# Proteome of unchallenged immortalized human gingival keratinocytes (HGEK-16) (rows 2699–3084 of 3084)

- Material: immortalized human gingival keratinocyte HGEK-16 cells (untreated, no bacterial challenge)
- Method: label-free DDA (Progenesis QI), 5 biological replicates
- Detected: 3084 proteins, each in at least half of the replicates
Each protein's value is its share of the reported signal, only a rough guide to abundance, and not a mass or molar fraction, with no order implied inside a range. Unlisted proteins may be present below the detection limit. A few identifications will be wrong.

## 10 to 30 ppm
gene,name
ASCC3,Activating signal cointegrator 1 complex subunit 3
C12orf29,Uncharacterized protein C12orf29
CDC123,Translation initiation factor eIF2 assembly protein
CEP170B,Centrosomal protein of 170 kDa protein B
CUL5,Cullin-5
FERMT2,Fermitin family homolog 2
GBE1,"1,4-alpha-glucan-branching enzyme"
GTF2F2,General transcription factor IIF subunit 2
HLA-E,"HLA class I histocompatibility antigen, alpha chain E"
INIP,SOSS complex subunit C
KCTD5,BTB/POZ domain-containing protein KCTD5
LRRC1,Leucine-rich repeat-containing protein 1
MAGT1,Dolichyl-diphosphooligosaccharide--protein glycosyltransferase subunit MAGT1
MRPS28,"28S ribosomal protein S28, mitochondrial"
NMNAT1,Nicotinamide/nicotinic acid mononucleotide adenylyltransferase 1
PAF1,RNA polymerase II-associated factor 1 homolog
PCBP3,Poly(rC)-binding protein 3
PHLDB2,Pleckstrin homology-like domain family B member 2
PPP4R3A,Serine/threonine-protein phosphatase 4 regulatory subunit 3A
PUS7,Pseudouridylate synthase 7 homolog
RABGGTA,Geranylgeranyl transferase type-2 subunit alpha
SEMG2,Semenogelin-2
SGPL1,Sphingosine-1-phosphate lyase 1
SH3PXD2B,SH3 and PX domain-containing protein 2B
SUPT6H,Transcription elongation factor SPT6
TLN2,Talin-2
UBA5,Ubiquitin-like modifier-activating enzyme 5
WASH6P,WAS protein family homolog 6
YIPF3,Protein YIPF3
ZNF598,E3 ubiquitin-protein ligase ZNF598

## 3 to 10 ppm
gene name,name
AARS2,"Alanine--tRNA ligase, mitochondrial"
ACBD5,Acyl-CoA-binding domain-containing protein 5
ACY1,Aminoacylase-1
ADAM17,Disintegrin and metalloproteinase domain-containing protein 17
ALDH6A1,"Methylmalonate-semialdehyde/malonate-semialdehyde dehydrogenase [acylating], mitochondrial"
AMY1A,Alpha-amylase 1
ANK3,Ankyrin-3
ANKHD1,Ankyrin repeat and KH domain-containing protein 1
AP1G2,AP-1 complex subunit gamma-like 2
ARFGEF2,Brefeldin A-inhibited guanine nucleotide-exchange protein 2
ARG1,Arginase-1
ARHGEF18,Rho guanine nucleotide exchange factor 18
ARL8A,ADP-ribosylation factor-like protein 8A
ARMC6,Armadillo repeat-containing protein 6
ATG5,Autophagy protein 5
ATP13A1,Endoplasmic reticulum transmembrane helix translocase
ATP2C1,Calcium-transporting ATPase type 2C member 1
B4GALT1,"Beta-1,4-galactosyltransferase 1"
BAZ1B,Tyrosine-protein kinase BAZ1B
BCAT2,"Branched-chain-amino-acid aminotransferase, mitochondrial"
BCL2L12,Bcl-2-like protein 12
BCR,Breakpoint cluster region protein
BET1,BET1 homolog
C11orf54,Ester hydrolase C11orf54
C5orf22,UPF0489 protein C5orf22
CALCOCO2,Calcium-binding and coiled-coil domain-containing protein 2
CAMSAP2,Calmodulin-regulated spectrin-associated protein 2
CAP2,Adenylyl cyclase-associated protein 2
CASP14,Caspase-14
CASP8,Caspase-8
CBL,E3 ubiquitin-protein ligase CBL
CBS,Cystathionine beta-synthase
CBWD2,COBW domain-containing protein 2
CCDC22,Coiled-coil domain-containing protein 22
CCDC59,Thyroid transcription factor 1-associated protein 26
CCDC9,Coiled-coil domain-containing protein 9
CCNB1,G2/mitotic-specific cyclin-B1
CD97,CD97 antigen
CDC20,Cell division cycle protein 20 homolog
CDC73,Parafibromin
CDCP1,CUB domain-containing protein 1
CDK2,Cyclin-dependent kinase 2
CDKN2AIP,CDKN2A-interacting protein
CES2,Cocaine esterase
CHTF8,Chromosome transmission fidelity protein 8 homolog isoform 2
COL4A3BP,Collagen type IV alpha-3-binding protein
COMMD2,COMM domain-containing protein 2
CORO2A,Coronin-2A
CPSF4,Cleavage and polyadenylation specificity factor subunit 4
CRTAP,Cartilage-associated protein
CRYAB,Alpha-crystallin B chain
CTPS2,CTP synthase 2
CTR9,RNA polymerase-associated protein CTR9 homolog
CTTNBP2NL,CTTNBP2 N-terminal-like protein
CUL4A,Cullin-4A
CUL4B,Cullin-4B
CUX1,Protein CASP
CWC27,Spliceosome-associated protein CWC27 homolog
CYB5R2,NADH-cytochrome b5 reductase 2
CYP2S1,Cytochrome P450 2S1
DAG1,Dystroglycan 1
DCTN3,Dynactin subunit 3
DCTN6,Dynactin subunit 6
DDX19B,ATP-dependent RNA helicase DDX19B
DDX50,ATP-dependent RNA helicase DDX50
DHTKD1,2-oxoadipate dehydrogenase complex component E1
DHX38,Pre-mRNA-splicing factor ATP-dependent RNA helicase PRP16
DIAPH3,Protein diaphanous homolog 3
DMAC2,Distal membrane-arm assembly complex protein 2
DNAJC10,DnaJ homolog subfamily C member 10
DOCK9,Dedicator of cytokinesis protein 9
DPP7,Dipeptidyl peptidase 2
DUS2,tRNA-dihydrouridine(20) synthase
DYSF,Dysferlin
E9PSI1,Transmembrane 9 superfamily member
ECM1,Extracellular matrix protein 1
EFL1,Elongation factor-like GTPase 1
EI24,Etoposide-induced protein 2.4 homolog
EIF2B4,Translation initiation factor eIF2B subunit delta
EIPR1,EARP and GARP complex-interacting protein 1
ELMO3,Engulfment and cell motility protein 3
EMC3,ER membrane protein complex subunit 3
EMG1,Ribosomal RNA small subunit methyltransferase NEP1
EPN2,Epsin-2
ERGIC3,Endoplasmic reticulum-Golgi intermediate compartment protein 3
ESF1,ESF1 homolog
EXOC1,Exocyst complex component 1
EXOC5,Exocyst complex component 5
FAHD2A,"Oxaloacetate tautomerase FAHD2A, mitochondrial"
FAM169A,Soluble lamin-associated protein of 75 kDa
FAM45A,Protein FAM45A
FAM83G,Protein FAM83G
FAT2,Protocadherin Fat 2
FGD4,"FYVE, RhoGEF and PH domain-containing protein 4"
FHOD1,FH1/FH2 domain-containing protein 1
FLG,Filaggrin
FLG2,Filaggrin-2
FRYL,Protein furry homolog-like
GABARAPL2/GABARAPL1,Gamma-aminobutyric acid receptor-associated protein-like 2
GALNT3,Polypeptide N-acetylgalactosaminyltransferase 3
GBF1,Golgi-specific brefeldin A-resistance guanine nucleotide exchange factor 1
GCDH,"Glutaryl-CoA dehydrogenase, mitochondrial"
GFUS,GDP-L-fucose synthase
GGPS1,Geranylgeranyl pyrophosphate synthase
GIT2,ARF GTPase-activating protein GIT2
GNL3,Guanine nucleotide-binding protein-like 3
GOLGA3,Golgin subfamily A member 3
GPATCH4,G patch domain-containing protein 4
GPATCH8,G patch domain-containing protein 8
GSTT2/GSTT2B,Glutathione S-transferase theta-2
GSTZ1,Maleylacetoacetate isomerase
GTF3C5,General transcription factor 3C polypeptide 5
HAX1,HCLS1-associated protein X-1
HELZ2,3'-5' exoribonuclease HELZ2
HIP1R,Huntingtin-interacting protein 1-related protein
HK2,Hexokinase-2
HLA-F,"HLA class I histocompatibility antigen, alpha chain F"
HMBS,Porphobilinogen deaminase
HOOK1,Protein Hook homolog 1
HPRT1/PRTFDC1,Hypoxanthine-guanine phosphoribosyltransferase
HRAS,GTPase HRas
HSD17B8,(3R)-3-hydroxyacyl-CoA dehydrogenase
IL1A,Interleukin-1 alpha
IMPDH1,Inosine-5'-monophosphate dehydrogenase 1
ISYNA1,Inositol-3-phosphate synthase 1
ITPRID2,Protein ITPRID2
KDELC1,KDEL motif-containing protein 1
KIAA1671,Uncharacterized protein KIAA1671
KIAA2013,Uncharacterized protein KIAA2013
KIF1C,Kinesin-like protein KIF1C
KIF4A/KIF4B,Chromosome-associated kinesin KIF4A
KIFC1,Kinesin-like protein KIFC1
KLC2,Kinesin light chain 2
KRAS,GTPase KRas
KRT72,"Keratin, type II cytoskeletal 72"
LAS1L,Ribosomal biogenesis protein LAS1L
LCLAT1,Lysocardiolipin acyltransferase 1
LIG1,DNA ligase 1
LIG3,DNA ligase 3
LMO7,LIM domain only protein 7
LPCAT1,Lysophosphatidylcholine acyltransferase 1
LRRFIP2,Leucine-rich repeat flightless-interacting protein 2
LYN,Tyrosine-protein kinase Lyn
LYZ,Lysozyme C
M0R1B8,Uncharacterized protein
MAD1L1,Mitotic spindle assembly checkpoint protein MAD1
MAP4K4,Mitogen-activated protein kinase kinase kinase kinase 4
MAPKAPK2/MAPKAPK3,MAP kinase-activated protein kinase 2
MARK3,MAP/microtubule affinity-regulating kinase 3
MAX,Protein max
MIA2,Melanoma inhibitory activity protein 2
MICAL3,[F-actin]-monooxygenase MICAL3
MIPEP,Mitochondrial intermediate peptidase
MISP,Mitotic interactor and substrate of PLK1
MMP9,Matrix metalloproteinase-9
MRPL11,Large ribosomal subunit protein uL11m
MRPL3,Large ribosomal subunit protein uL3m
MRPS17,Small ribosomal subunit protein uS17m
MRPS5,Small ribosomal subunit protein uS5m
MRRF,"Ribosome-recycling factor, mitochondrial"
MTA1,Metastasis-associated protein MTA1
MX2,Interferon-induced GTP-binding protein Mx2
NAA30,N-alpha-acetyltransferase 30
NBN,Nibrin
NBR1,Next to BRCA1 gene 1 protein
NCEH1,Neutral cholesterol ester hydrolase 1
NEDD1,Protein NEDD1
NEDD4L,E3 ubiquitin-protein ligase NEDD4-like
NEMF,Ribosome quality control complex subunit NEMF
NFKB1,Nuclear factor NF-kappa-B p105 subunit
NFS1,Cysteine desulfurase
NFYC,Nuclear transcription factor Y subunit gamma
NRBF2,Nuclear receptor-binding factor 2
NUDT15,Nucleotide triphosphate diphosphatase NUDT15
NUSAP1,Nucleolar and spindle-associated protein 1
NXT1/NXT2,NTF2-related export protein 1
OGT,UDP-N-acetylglucosamine--peptide N-acetylglucosaminyltransferase 110 kDa subunit
OSBPL9,Oxysterol-binding protein-related protein 9
OTUD4,OTU domain-containing protein 4
OTUD7A/OTUD7B,OTU domain-containing protein 7A
PACS1,Phosphofurin acidic cluster sorting protein 1
PANK4,4'-phosphopantetheine phosphatase
PANX1,Pannexin-1
PARP4,Protein mono-ADP-ribosyltransferase PARP4
PELO,Protein pelota homolog
PELP1,"Proline-, glutamic acid- and leucine-rich protein 1"
PEX13,Peroxisomal membrane protein PEX13
PHF5A,PHD finger-like domain-containing protein 5A
PHF6,PHD finger protein 6
PIGR,Polymeric immunoglobulin receptor
PIP4K2B,Phosphatidylinositol 5-phosphate 4-kinase type-2 beta
PISD,"Phosphatidylserine decarboxylase proenzyme, mitochondrial"
PLAU,Urokinase-type plasminogen activator
PLS1,Plastin-1
PM20D2,Xaa-Arg dipeptidase
PNKP,Bifunctional polynucleotide phosphatase/kinase
POLD2,DNA polymerase delta subunit 2
POLR2G,DNA-directed RNA polymerase II subunit RPB7
POP1,Ribonucleases P/MRP protein subunit POP1
POU2F1/POU2F3,"POU domain, class 2, transcription factor 1"
PPFIBP1,Liprin-beta-1
PPHLN1,Periphilin-1
PPIG,Peptidyl-prolyl cis-trans isomerase G
PPIL4,Peptidyl-prolyl cis-trans isomerase-like 4
PPM1A,Protein phosphatase 1A
PPM1F,Protein phosphatase 1F
PPP1R8,Nuclear inhibitor of protein phosphatase 1
PPP2R5D,Serine/threonine-protein phosphatase 2A 56 kDa regulatory subunit delta isoform
PPWD1,Peptidylprolyl isomerase domain and WD repeat-containing protein 1
PRKAG1,5'-AMP-activated protein kinase subunit gamma-1
PRMT3,Protein arginine N-methyltransferase 3
PSME4,Proteasome activator complex subunit 4
PSMG2,Proteasome assembly chaperone 2
PTGS2,Prostaglandin G/H synthase 2
PTK2B,Protein-tyrosine kinase 2-beta
PYCR3,Pyrroline-5-carboxylate reductase 3
QRICH1,Transcriptional regulator QRICH1
RAB12,Ras-related protein Rab-12
RAB29,Ras-related protein Rab-7L1
RAB38,Ras-related protein Rab-38
RAB43/ARHGEF17,Ras-related protein Rab-43
RAB8B,Ras-related protein Rab-8B
RABEP2,Rab GTPase-binding effector protein 2
RABGEF1,Rab5 GDP/GTP exchange factor
RAC2,Ras-related C3 botulinum toxin substrate 2
RAI14,Ankycorbin
RAMAC,RNA guanine-N7 methyltransferase activating subunit
RBBP6,E3 ubiquitin-protein ligase RBBP6
RBM15,RNA-binding protein 15
RBM19,Probable RNA-binding protein 19
RBM22,Pre-mRNA-splicing factor RBM22
RBM34,RNA-binding protein 34
RDH13,Retinol dehydrogenase 13
RDH14,Retinol dehydrogenase 14
RELA,Transcription factor p65
RETSAT,"All-trans-retinol 13,14-reductase"
RFC1,Replication factor C subunit 1
RHOB,Rho-related GTP-binding protein RhoB
RICTOR,Rapamycin-insensitive companion of mTOR
RILPL1,RILP-like protein 1
RING1,E3 ubiquitin-protein ligase RING1
RIOX1,Ribosomal oxygenase 1
RNF40,E3 ubiquitin-protein ligase BRE1B
RRAGA,Ras-related GTP-binding protein A
RRAGC,Ras-related GTP-binding protein C
RRP12,RRP12-like protein
RRP8,Ribosomal RNA-processing protein 8
RSF1,Remodeling and spacing factor 1
RTCA,RNA 3'-terminal phosphate cyclase
RTL9/PLEC,Retrotransposon Gag-like protein 9
RTN4IP1,"NAD(P)H oxidoreductase RTN4IP1, mitochondrial"
RUFY1,RUN and FYVE domain-containing protein 1
SAAL1,Protein SAAL1
SBSN,Suprabasin
SDAD1,Protein SDA1 homolog
SDE2,Splicing regulator SDE2
SERINC1,Serine incorporator 1
SERPINB3,Serpin B3
SIN3A,Paired amphipathic helix protein Sin3a
SLAIN2,SLAIN motif-containing protein 2
SLC22A5,Solute carrier family 22 member 5
SLC30A1,Proton-coupled zinc antiporter SLC30A1
SLC39A10,Zinc transporter ZIP10
SLC39A14,Metal cation symporter ZIP14
SLC44A1,Choline transporter-like protein 1
SLC4A7,Sodium bicarbonate cotransporter 3
SLC6A15,Sodium-dependent neutral amino acid transporter B(0)AT2
SLC7A6,Y+L amino acid transporter 2
SMARCA4,Transcription activator BRG1
SMC1B,Structural maintenance of chromosomes protein 1B
SMCHD1,Structural maintenance of chromosomes flexible hinge domain-containing protein 1
SNX18,Sorting nexin-18
SNX9,Sorting nexin-9
SPATA5,ATPase family protein 2 homolog
SRPK2,SRSF protein kinase 2
STARD10,START domain-containing protein 10
STIM1,Stromal interaction molecule 1
STK39,STE20/SPS1-related proline-alanine-rich protein kinase
STRN3,Striatin-3
STX8,Syntaxin-8
STXBP3,Syntaxin-binding protein 3
SUN1,SUN domain-containing protein 1
TACO1,Translational activator of cytochrome c oxidase 1
TANC1,Protein TANC1
TAOK3,Serine/threonine-protein kinase TAO3
TARBP2,RISC-loading complex subunit TARBP2
TAX1BP1,Tax1-binding protein 1
TBC1D10B,TBC1 domain family member 10B
TBC1D15,TBC1 domain family member 15
TCIRG1,V-type proton ATPase 116 kDa subunit a 3
TERF2IP,Telomeric repeat-binding factor 2-interacting protein 1
THOC1,THO complex subunit 1
THOC2,THO complex subunit 2
THYN1,Thymocyte nuclear protein 1
TJAP1,Tight junction-associated protein 1
TMED5,Transmembrane emp24 domain-containing protein 5
TNIP1,TNFAIP3-interacting protein 1
TNPO2,Transportin-2
TOR1A,Torsin-1A
TRADD,Tumor necrosis factor receptor type 1-associated DEATH domain protein
TRIM22,E3 ubiquitin-protein ligase TRIM22
TRIP4,Activating signal cointegrator 1
TRMT5,tRNA (guanine(37)-N(1))-methyltransferase
TSC22D4,TSC22 domain family protein 4
TTC37,Tetratricopeptide repeat protein 37
TUFT1,Tuftelin
TUT7,Terminal uridylyltransferase 7
UBE2Z,Ubiquitin-conjugating enzyme E2 Z
UQCRH,"Cytochrome b-c1 complex subunit 6, mitochondrial"
VAC14,Protein VAC14 homolog
VIRMA,Protein virilizer homolog
VPS33A,Vacuolar protein sorting-associated protein 33A
VSNL1,Visinin-like protein 1
WASF2,Actin-binding protein WASF2
WASH2P/WASH3P,WAS protein family homolog 2
WBP11,WW domain-binding protein 11
YRDC,Threonylcarbamoyl-AMP synthase
ZGPAT,Zinc finger CCCH-type with G patch domain-containing protein
ZMYM2,Zinc finger MYM-type protein 2
ZNF622,Cytoplasmic 60S subunit biogenesis factor ZNF622

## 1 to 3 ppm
symbol,description
ATAD3C,ATPase family AAA domain-containing protein 3C
CAND2,Cullin-associated NEDD8-dissociated protein 2
CARMIL1,F-actin-uncapping protein LRRC16A
CCNDBP1/MYH15,Cyclin-D1-binding protein 1
CHTF18,Chromosome transmission fidelity protein 18 homolog
DDX58,Probable ATP-dependent RNA helicase DDX58
FAM83B,Protein FAM83B
FNBP1L,Formin-binding protein 1-like
GGA3,ADP-ribosylation factor-binding protein GGA3
GIT1,ARF GTPase-activating protein GIT1
GOLGA5,Golgin subfamily A member 5
GPALPP1,GPALPP motifs-containing protein 1
IVL,Involucrin
JCHAIN,Immunoglobulin J chain
KRT78,"Keratin, type II cytoskeletal 78"
MRPL39,Large ribosomal subunit protein mL39
MRPL51,Large ribosomal subunit protein mL51
NAA25,"N-alpha-acetyltransferase 25, NatB auxiliary subunit"
NDE1,Nuclear distribution protein nudE homolog 1
NT5C,"5'(3')-deoxyribonucleotidase, cytosolic type"
PLXNA2,Plexin-A2
POLD1,DNA polymerase delta catalytic subunit
PRORP,Mitochondrial ribonuclease P catalytic subunit
RRP7A,Ribosomal RNA-processing protein 7 homolog A
SERPINB9,Serpin B9
STRN4,Striatin-4
TACC2,Transforming acidic coiled-coil-containing protein 2
TGM1,Protein-glutamine gamma-glutamyltransferase K
TUBGCP2,Gamma-tubulin complex component 2
ZG16B,Zymogen granule protein 16 homolog B

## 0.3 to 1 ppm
gene,protein
ANK2,Ankyrin-2
AZGP1,Zinc-alpha-2-glycoprotein
HARS2,"Histidine--tRNA ligase, mitochondrial"
SLC25A10,Mitochondrial dicarboxylate carrier

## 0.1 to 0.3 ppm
gene name,name
MYL1,"Myosin light chain 1/3, skeletal muscle isoform"

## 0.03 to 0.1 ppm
symbol,protein name
S100A7A,Protein S100-A7A